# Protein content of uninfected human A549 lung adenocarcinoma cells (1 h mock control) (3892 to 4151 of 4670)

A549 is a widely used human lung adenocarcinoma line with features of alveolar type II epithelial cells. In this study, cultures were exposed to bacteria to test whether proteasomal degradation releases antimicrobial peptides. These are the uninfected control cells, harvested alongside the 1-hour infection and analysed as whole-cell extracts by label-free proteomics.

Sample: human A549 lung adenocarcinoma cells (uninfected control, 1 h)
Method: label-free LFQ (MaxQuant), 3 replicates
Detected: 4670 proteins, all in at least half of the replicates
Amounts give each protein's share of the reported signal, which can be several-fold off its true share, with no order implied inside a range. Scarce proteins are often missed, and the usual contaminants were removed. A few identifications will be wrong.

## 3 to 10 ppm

| Gene | Protein id | Description |
| --- | --- | --- |
| AARS2 | Q5JTZ9 | Alanine--tRNA ligase, mitochondrial |
| ABCB10 | Q9NRK6 | ATP-binding cassette sub-family B member 10, mitochondrial |
| ACSS2 | Q9NR19 | Acetyl-coenzyme A synthetase, cytoplasmic |
| ACTR5 | Q9H9F9 | Actin-related protein 5 |
| ADAM17 | P78536 | Disintegrin and metalloproteinase domain-containing protein 17 |
| ADO | Q96SZ5 | 2-aminoethanethiol dioxygenase |
| AIDA | Q96BJ3 | Axin interactor, dorsalization-associated protein |
| AKT3 | Q9Y243 | RAC-gamma serine/threonine-protein kinase |
| ALG3 | Q92685 | Dol-P-Man:Man(5)GlcNAc(2)-PP-Dol alpha-1,3-mannosyltransferase |
| ALG6 | Q9Y672 | Dolichyl pyrophosphate Man9GlcNAc2 alpha-1,3-glucosyltransferase |
| AP1S1 | P61966 | AP-1 complex subunit sigma-1A |
| AP3S1 | Q92572 | AP-3 complex subunit sigma-1 |
| APLP2 | Q06481 | Amyloid beta precursor like protein 2 |
| APPL2 | Q8NEU8 | DCC-interacting protein 13-beta |
| ARFGAP3 | Q9NP61 | ADP-ribosylation factor GTPase-activating protein 3 |
| ARHGEF18 | Q6ZSZ5 | Rho guanine nucleotide exchange factor 18 |
| ARL2BP | Q9Y2Y0 | ADP-ribosylation factor-like protein 2-binding protein |
| AS3MT | Q9HBK9 | Arsenite methyltransferase |
| ATP6V0A2 | Q9Y487 | V-type proton ATPase 116 kDa subunit a 2 |
| ATP6V1F | Q16864 | V-type proton ATPase subunit F |
| ATPAF1 | Q5TC12 | ATP synthase mitochondrial F1 complex assembly factor 1 |
| BACC1 | Q8IXM2 | BPTF-associated chromatin complex component 1 |
| BICD2 | Q8TD16 | Protein bicaudal D homolog 2 |
| BPTF | Q12830 | Nucleosome-remodeling factor subunit BPTF |
| C1GALT1C1 | Q96EU7 | C1GALT1-specific chaperone 1 |
| C8orf82 | Q6P1X6 | UPF0598 protein C8orf82 |
| CADM1 | Q9BY67 | Cell adhesion molecule 1 |
| CARNMT1 | Q8N4J0 | Carnosine N-methyltransferase |
| CASP2 | P42575 | Caspase-2 |
| CASP7 | P55210 | Caspase-7 |
| CBL | P22681 | E3 ubiquitin-protein ligase CBL |
| CD276 | Q5ZPR3 | CD276 antigen |
| CDK12 | Q9NYV4 | Cyclin-dependent kinase 12 |
| CEBPB | P17676 | CCAAT/enhancer-binding protein beta |
| CEP55 | Q53EZ4 | Centrosomal protein of 55 kDa |
| CHAF1A | Q13111 | Chromatin assembly factor 1 subunit A |
| CHMP5 | Q9NZZ3 | Charged multivesicular body protein 5 |
| CIAO2A | Q9H5X1 | Cytosolic iron-sulfur assembly component 2A |
| CKS1B | P61024 | Cyclin-dependent kinases regulatory subunit 1 |
| CLASRP | Q8N2M8 | CLK4-associating serine/arginine rich protein |
| CLCN7 | P51798 | H(+)/Cl(-) exchange transporter 7 |
| CNOT9 | Q92600 | CCR4-NOT transcription complex subunit 9 |
| COA7 | Q96BR5 | Cytochrome c oxidase assembly factor 7 |
| COG6 | Q9Y2V7 | Conserved oligomeric Golgi complex subunit 6 |
| COMMD4 | Q9H0A8 | COMM domain-containing protein 4 |
| COQ6 | Q9Y2Z9 | Ubiquinone biosynthesis monooxygenase COQ6, mitochondrial |
| COQ8A | Q8NI60 | Atypical kinase COQ8A, mitochondrial |
| CPNE2 | Q96FN4 | Copine-2 |
| CPNE8 | Q86YQ8 | Copine-8 |
| CRIPT | Q9P021 | Cysteine-rich PDZ-binding protein |
| CSRP2 | Q16527 | Cysteine and glycine-rich protein 2 |
| CST3 | P01034 | Cystatin-C |
| CSTF2T | Q9H0L4 | Cleavage stimulation factor subunit 2 tau variant |
| CUSTOS | Q96C57 | Protein CUSTOS |
| CUX1 | P39880 | Homeobox protein cut-like 1 |
| CXADR | P78310 | Coxsackievirus and adenovirus receptor |
| CYP20A1 | Q6UW02 | Cytochrome P450 20A1 |
| DAPK1 | P53355 | Death-associated protein kinase 1 |
| DAPK3 | O43293 | Death-associated protein kinase 3 |
| DCAKD | Q8WVC6 | Dephospho-CoA kinase domain-containing protein |
| DEGS1 | O15121 | Sphingolipid delta(4)-desaturase DES1 |
| DGAT1 | O75907 | Diacylglycerol O-acyltransferase 1 |
| DHRSX | Q8N5I4 | Polyprenol dehydrogenase |
| DHX40 | Q8IX18 | Probable ATP-dependent RNA helicase DHX40 |
| DIP2C | Q9Y2E4 | Disco-interacting protein 2 homolog C |
| DMAP1 | Q9NPF5 | DNA methyltransferase 1-associated protein 1 |
| DNAJB4 | Q9UDY4 | DnaJ homolog subfamily B member 4 |
| DOCK1 | Q14185 | Dedicator of cytokinesis protein 1 |
| DPH5 | Q9H2P9 | Diphthine methyl ester synthase |
| EHBP1L1 | Q8N3D4 | EH domain-binding protein 1-like protein 1 |
| EHMT1 | Q9H9B1 | Histone-lysine N-methyltransferase EHMT1 |
| ELF3 | P78545 | ETS-related transcription factor Elf-3 |
| ELOVL7 | A1L3X0 | Very long chain fatty acid elongase 7 |
| ERCC3 | P19447 | General transcription and DNA repair factor IIH helicase/translocase subunit XPB |
| ERCC4 | Q92889 | DNA repair endonuclease XPF |
| FAM169A | Q9Y6X4 | Soluble lamin-associated protein of 75 kDa |
| FAM20B | O75063 | Glycosaminoglycan xylosylkinase |
| FBLIM1 | Q8WUP2 | Filamin-binding LIM protein 1 |
| FBXO21 | O94952 | F-box only protein 21 |
| FITM2 | Q8N6M3 | Acyl-coenzyme A diphosphatase FITM2 |
| FLYWCH2 | Q96CP2 | FLYWCH family member 2 |
| FN3K | Q9H479 | Fructosamine-3-kinase |
| FNBP4 | Q8N3X1 | Formin-binding protein 4 |
| FRYL | O94915 | Protein furry homolog-like |
| FTSJ1 | Q9UET6 | tRNA (cytidine(32)/guanosine(34)-2'-O)-methyltransferase |
| FUCA2 | Q9BTY2 | Plasma alpha-L-fucosidase |
| GABRB3 | P28472 | Gamma-aminobutyric acid receptor subunit beta-3 |
| GALC | P54803 | Galactocerebrosidase |
| GATAD2A | Q86YP4 | Transcriptional repressor p66-alpha |
| GCNT3 | O95395 | Beta-1,3-galactosyl-O-glycosyl-glycoprotein beta-1,6-N-acetylglucosaminyltransferase 3 |
| GDPGP1 | Q6ZNW5 | GDP-D-glucose phosphorylase 1 |
| GEMIN6 | Q8WXD5 | Gem-associated protein 6 |
| GFM2 | Q969S9 | Ribosome-releasing factor 2, mitochondrial |
| GLE1 | Q53GS7 | mRNA export factor GLE1 |
| GPAT4 | Q86UL3 | Glycerol-3-phosphate acyltransferase 4 |
| GPRC5C | Q9NQ84 | G-protein coupled receptor family C group 5 member C |
| GTF2H3 | Q13889 | General transcription factor IIH subunit 3 |
| GXYLT1 | Q4G148 | Glucoside xylosyltransferase 1 |
| HACL1 | Q9UJ83 | 2-hydroxyacyl-CoA lyase 1 |
| HDHD3 | Q9BSH5 | Haloacid dehalogenase-like hydrolase domain-containing protein 3 |
| HFE | Q30201 | Hereditary hemochromatosis protein |
| HGFAC | Q04756 | Hepatocyte growth factor activator serine protease |
| HNF1B | P35680 | Hepatocyte nuclear factor 1-beta |
| HPS3 | Q969F9 | BLOC-2 complex member HPS3 |
| HSD17B8 | Q92506 | (3R)-3-hydroxyacyl-CoA dehydrogenase |
| HYPK | Q9NX55 | Huntingtin-interacting protein K |
| IGF2BP2 | Q9Y6M1 | Insulin-like growth factor 2 mRNA-binding protein 2 |
| INTS10 | Q9NVR2 | Integrator complex subunit 10 |
| INTS2 | Q9H0H0 | Integrator complex subunit 2 |
| INTS5 | Q6P9B9 | Integrator complex subunit 5 |
| INTS9 | Q9NV88 | Integrator complex subunit 9 |
| IRF2BPL | Q9H1B7 | Probable E3 ubiquitin-protein ligase IRF2BPL |
| ITPRID2 | P28290 | Protein ITPRID2 |
| KIF14 | Q15058 | Kinesin-like protein KIF14 |
| KIF20A | O95235 | Kinesin-like protein KIF20A |
| KIF3B | O15066 | Kinesin-like protein KIF3B |
| LAMTOR2 | Q9Y2Q5 | Ragulator complex protein LAMTOR2 |
| LGALSL | Q3ZCW2 | Galectin-related protein |
| LMF2 | Q9BU23 | Lipase maturation factor 2 |
| LNPK | Q9C0E8 | Endoplasmic reticulum junction formation protein lunapark |
| LONP2 | Q86WA8 | Lon protease homolog 2, peroxisomal |
| LSM3 | P62310 | U6 snRNA-associated Sm-like protein LSm3 |
| MAD1L1 | Q9Y6D9 | Mitotic spindle assembly checkpoint protein MAD1 |
| MAN2B1 | O00754 | Lysosomal alpha-mannosidase |
| MARK3 | P27448 | MAP/microtubule affinity-regulating kinase 3 |
| MCAT | Q8IVS2 | Malonyl-CoA-acyl carrier protein transacylase, mitochondrial |
| MECP2 | P51608 | Methyl-CpG-binding protein 2 |
| MED14 | O60244 | Mediator of RNA polymerase II transcription subunit 14 |
| MED20 | Q9H944 | Mediator of RNA polymerase II transcription subunit 20 |
| MED24 | O75448 | Mediator of RNA polymerase II transcription subunit 24 |
| MET | P08581 | Hepatocyte growth factor receptor |
| MFAP1 | P55081 | Microfibrillar-associated protein 1 |
| MFN1 | Q8IWA4 | Mitofusin-1 |
| MKRN2 | Q9H000 | E3 ubiquitin-protein ligase makorin-2 |
| MLST8 | Q9BVC4 | Target of rapamycin complex subunit LST8 |
| MLYCD | O95822 | Malonyl-CoA decarboxylase, mitochondrial |
| MMTAG2 | Q9BU76 | Multiple myeloma tumor-associated protein 2 |
| MPC2 | O95563 | Mitochondrial pyruvate carrier 2 |
| MRPS26 | Q9BYN8 | Small ribosomal subunit protein mS26 |
| MRRF | Q96E11 | Ribosome-recycling factor, mitochondrial |
| MSMO1 | Q15800 | Methylsterol monooxygenase 1 |
| MTA3 | Q9BTC8 | Metastasis-associated protein MTA3 |
| MTMR14 | Q8NCE2 | Phosphatidylinositol-3,5-bisphosphate 3-phosphatase MTMR14 |
| MTRR | Q9UBK8 | Methionine synthase reductase |
| MYD88 | Q99836 | Myeloid differentiation primary response protein MyD88 |
| NACC1 | Q96RE7 | Nucleus accumbens-associated protein 1 |
| NADSYN1 | Q6IA69 | Glutamine-dependent NAD(+) synthetase |
| NAT14 | Q8WUY8 | Probable N-acetyltransferase 14 |
| NDUFB5 | O43674 | NADH dehydrogenase [ubiquinone] 1 beta subcomplex subunit 5, mitochondrial |
| NEPRO | Q6NW34 | Nucleolus and neural progenitor protein |
| NFKBIB | Q15653 | NF-kappa-B inhibitor beta |
| NFYA | P23511 | Nuclear transcription factor Y subunit alpha |
| NMRAL1 | Q9HBL8 | NmrA-like family domain-containing protein 1 |
| NOP10 | Q9NPE3 | H/ACA ribonucleoprotein complex subunit 3 |
| NRP1 | O14786 | Neuropilin-1 |
| NSD3 | Q9BZ95 | Histone-lysine N-methyltransferase NSD3 |
| NSMCE4A | Q9NXX6 | Non-structural maintenance of chromosomes element 4 homolog A |
| NSUN4 | Q96CB9 | 5-cytosine rRNA methyltransferase NSUN4 |
| NVL | O15381 | Nuclear valosin-containing protein-like |
| OCLN | Q16625 | Occludin |
| OTUD6B | Q8N6M0 | Deubiquitinase OTUD6B |
| PARVB | Q9HBI1 | Beta-parvin |
| PCF11 | O94913 | Pre-mRNA cleavage complex 2 protein Pcf11 |
| PDF | Q9HBH1 | Peptide deformylase, mitochondrial |
| PFDN5 | Q99471 | Prefoldin subunit 5 |
| PGGT1B | P53609 | Geranylgeranyl transferase type-1 subunit beta |
| PHF14 | O94880 | PHD finger protein 14 |
| PHLDB2 | Q86SQ0 | Pleckstrin homology-like domain family B member 2 |
| PIGO | Q8TEQ8 | GPI ethanolamine phosphate transferase 3, catalytic subunit |
| PIP4P1/PIP4P2 | Q86T03 | Type 1 phosphatidylinositol 4,5-bisphosphate 4-phosphatase |
| PLBD2 | Q8NHP8 | Putative phospholipase B-like 2 |
| PLPP2 | O43688 | Phospholipid phosphatase 2 |
| PNPLA6 | Q8IY17 | Patatin-like phospholipase domain-containing protein 6 |
| POLE | Q07864 | DNA polymerase epsilon catalytic subunit A |
| POLR3D | P05423 | DNA-directed RNA polymerase III subunit RPC4 |
| PPIC | P45877 | Peptidyl-prolyl cis-trans isomerase C |
| PPP1R14A | Q96A00 | Protein phosphatase 1 regulatory subunit 14A |
| PPP1R18 | Q6NYC8 | Phostensin |
| PPP1R37 | O75864 | Protein phosphatase 1 regulatory subunit 37 |
| PPP2R5A | Q15172 | Serine/threonine-protein phosphatase 2A 56 kDa regulatory subunit alpha isoform |
| PPP4R3B | Q5MIZ7 | Serine/threonine-protein phosphatase 4 regulatory subunit 3B |
| PRCC | Q92733 | Proline-rich protein PRCC |
| PRPF38B | Q5VTL8 | Pre-mRNA-splicing factor 38B |
| PTCD1 | O75127 | Pentatricopeptide repeat-containing protein 1, mitochondrial |
| Q6ZSR9 | Q6ZSR9 | Uncharacterized protein FLJ45252 |
| RAB12 | Q6IQ22 | Ras-related protein Rab-12 |
| RABIF | P47224 | Guanine nucleotide exchange factor MSS4 |
| RAD51C | O43502 | DNA repair protein RAD51 homolog 3 |
| RBM45 | Q8IUH3 | RNA-binding protein 45 |
| RCE1 | Q9Y256 | CAAX prenyl protease 2 |
| RPAP1 | Q9BWH6 | RNA polymerase II-associated protein 1 |
| RPP38 | P78345 | Ribonuclease P protein subunit p38 |
| RPS6KB1 | P23443 | Ribosomal protein S6 kinase beta-1 |
| RPUSD2 | Q8IZ73 | Pseudouridylate synthase RPUSD2 |
| SCAF11 | Q99590 | Protein SCAF11 |
| SELENOI | Q9C0D9 | Ethanolaminephosphotransferase 1 |
| SFSWAP | Q12872 | Splicing factor, suppressor of white-apricot homolog |
| SGPP1 | Q9BX95 | Sphingosine-1-phosphate phosphatase 1 |
| SHOC2 | Q9UQ13 | Leucine-rich repeat protein SHOC-2 |
| SIRT5 | Q9NXA8 | NAD-dependent protein deacylase sirtuin-5, mitochondrial |
| SLC12A4 | Q9UP95 | Solute carrier family 12 member 4 |
| SLC15A4 | Q8N697 | Solute carrier family 15 member 4 |
| SLC30A7 | Q8NEW0 | Zinc transporter 7 |
| SLC35A2 | P78381 | UDP-galactose translocator |
| SLC6A6 | P31641 | Sodium- and chloride-dependent taurine transporter |
| SMARCD1 | Q96GM5 | SWI/SNF-related matrix-associated actin-dependent regulator of chromatin subfamily D member 1 |
| SMTN | P53814 | Smoothelin |
| SNRNP27 | Q8WVK2 | U4/U6.U5 small nuclear ribonucleoprotein 27 kDa protein |
| SNUPN | O95149 | Snurportin-1 |
| SPG7 | Q9UQ90 | Mitochondrial inner membrane m-AAA protease component paraplegin |
| SPIN1 | Q9Y657 | Spindlin-1 |
| SPOUT1 | Q5T280 | 28S rRNA (uridine-N(3))-methyltransferase |
| SRGAP1 | Q7Z6B7 | SLIT-ROBO Rho GTPase-activating protein 1 |
| SSH3 | Q8TE77 | Protein phosphatase Slingshot homolog 3 |
| STRA6 | Q9BX79 | Receptor for retinol uptake STRA6 |
| SVIL | O95425 | Supervillin |
| TAF7 | Q15545 | Transcription initiation factor TFIID subunit 7 |
| TAOK3 | Q9H2K8 | Serine/threonine-protein kinase TAO3 |
| TARBP2 | Q15633 | RISC-loading complex subunit TARBP2 |
| TIMM13 | Q9Y5L4 | Mitochondrial import inner membrane translocase subunit Tim13 |
| TIMM21 | Q9BVV7 | Mitochondrial import inner membrane translocase subunit Tim21 |
| TIMM22 | Q9Y584 | Mitochondrial import inner membrane translocase subunit Tim22 |
| TMEM177 | Q53S58 | Transmembrane protein 177 |
| TMEM9 | Q9P0T7 | Proton-transporting V-type ATPase complex assembly regulator TMEM9 |
| TOM1L2 | Q6ZVM7 | TOM1-like protein 2 |
| TOP3A | Q13472 | DNA topoisomerase 3-alpha |
| TPRKB | Q9Y3C4 | EKC/KEOPS complex subunit TPRKB |
| TRABD | Q9H4I3 | TraB domain-containing protein |
| TRAPPC11 | Q7Z392 | Trafficking protein particle complex subunit 11 |
| TRIM33 | Q9UPN9 | E3 ubiquitin-protein ligase TRIM33 |
| TRIM65 | Q6PJ69 | E3 ubiquitin-protein ligase TRIM65 |
| TRMT11 | Q7Z4G4 | tRNA (guanine(10)-N(2))-methyltransferase TRMT11 |
| TSKU | Q8WUA8 | Tsukushi |
| TSPYL5 | Q86VY4 | Testis-specific Y-encoded-like protein 5 |
| TXNDC15 | Q96J42 | Thioredoxin domain-containing protein 15 |
| UAP1 | Q16222 | UDP-N-acetylhexosamine pyrophosphorylase |
| UBE2L6 | O14933 | Ubiquitin/ISG15-conjugating enzyme E2 L6 |
| UBE4A | Q14139 | Ubiquitin conjugation factor E4 A |
| UBR2 | Q8IWV8 | E3 ubiquitin-protein ligase UBR2 |
| UBXN6 | Q9BZV1 | UBX domain-containing protein 6 |
| URM1 | Q9BTM9 | Ubiquitin-related modifier 1 |
| USP19 | O94966 | Ubiquitin carboxyl-terminal hydrolase 19 |
| UTP23 | Q9BRU9 | rRNA-processing protein UTP23 homolog |
| VANGL1 | Q8TAA9 | Vang-like protein 1 |
| VPS13A | Q96RL7 | Intermembrane lipid transfer protein VPS13A |
| WDR48 | Q8TAF3 | WD repeat-containing protein 48 |
| WDR6 | Q9NNW5 | tRNA (34-2'-O)-methyltransferase regulator WDR6 |
| WDR62 | O43379 | WD repeat-containing protein 62 |
| WDR70 | Q9NW82 | WD repeat-containing protein 70 |
| WFS1 | O76024 | Wolframin |
| WWC1 | Q8IX03 | Protein KIBRA |
| XPO4 | Q9C0E2 | Exportin-4 |
| YIF1A | O95070 | Protein YIF1A |
| ZC3H13 | Q5T200 | Zinc finger CCCH domain-containing protein 13 |
| ZCRB1 | Q8TBF4 | Zinc finger CCHC-type and RNA-binding motif-containing protein 1 |
| ZDHHC13 | Q8IUH4 | Palmitoyltransferase ZDHHC13 |
| ZMYND8 | Q9ULU4 | MYND-type zinc finger-containing chromatin reader ZMYND8 |
| ZNF609 | O15014 | Zinc finger protein 609 |
| ZNF830 | Q96NB3 | Zinc finger protein 830 |
| ZNFX1 | Q9P2E3 | NFX1-type zinc finger-containing protein 1 |